# Caenorhabditis elegans nmy-1 (Non-muscle MYosin)

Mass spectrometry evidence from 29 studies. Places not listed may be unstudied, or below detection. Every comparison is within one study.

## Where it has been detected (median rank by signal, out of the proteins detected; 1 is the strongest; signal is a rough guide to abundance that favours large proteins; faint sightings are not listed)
young adult: #190 of 3000 (4 studies, 65 to 250)
whole animal: #300 of 4300 (5 studies, 140 to 440)
whole organism: #440 of 3800 (7 studies, 37 to 1600)
whole worm: #280 of 1400 (1 study)
whole body (Caenorhabditis elegans with Salmonella enterica): #200 of 320 (1 study)
dauer larva: #710 of 3100 (1 study)
whole body: #920 of 4700 (5 studies, 320 to 1700)
larva: #840 of 3300 (1 study)
adult worm: #890 of 2100 (1 study)
gonad: #1200 of 2500 (1 study)
embryo: #1200 of 1900 (1 study)

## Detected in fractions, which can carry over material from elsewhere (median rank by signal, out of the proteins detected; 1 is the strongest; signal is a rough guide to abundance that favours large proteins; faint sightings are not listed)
whole animal, polysomes: #190 of 2900 (1 study)
whole animal, insoluble fraction: #310 of 3900 (1 study)
whole-animal lysate, insoluble fraction: #440 of 2700 (1 study)

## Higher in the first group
single whole adult Caenorhabditis elegans worms | adult day 10 vs adult day 1 | 1.8× (n=10)
whole adult Caenorhabditis elegans worms fed E. coli HT115 | adult day 12 vs adult day 2, both control RNAi | 1.7× (n=5)
whole wild-type Caenorhabditis elegans worms grown on E. coli | metformin (100 mM) vs untreated, in wild-type worms | 1.5× (n=3)

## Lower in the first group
soluble fraction of lysate from non-synchronized hsp-17 deletion Caenorhabditis elegans heated at 37 °C | added Hsp17 vs no added chaperone | 1.7× (n=4)
soluble fraction of lysate from non-synchronized hsp-17 deletion Caenorhabditis elegans heated at 37 °C | added Sip1 vs no added chaperone | 1.5× (n=4)
insoluble fraction of lysate from non-synchronized hsp-17 deletion Caenorhabditis elegans heated at 37 °C | added Sip1 vs no added chaperone | 2.2× (n=4)

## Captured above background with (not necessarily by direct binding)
immunoprecipitates from wild-type Caenorhabditis elegans at day 5 of adulthood | anti-Lys48-linked polyubiquitin IP vs anti-FLAG control IP | 10× (n=3)
TurboID proximity-labelling pull-downs from adult Caenorhabditis elegans | TurboID::PRG-1 pull-down vs TurboID::PIE-1 3'UTR control | 4.2× (n=3)

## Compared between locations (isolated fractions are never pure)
Caenorhabditis elegans | gonad vs intestine, single-worm tissue | 49× higher (n=6)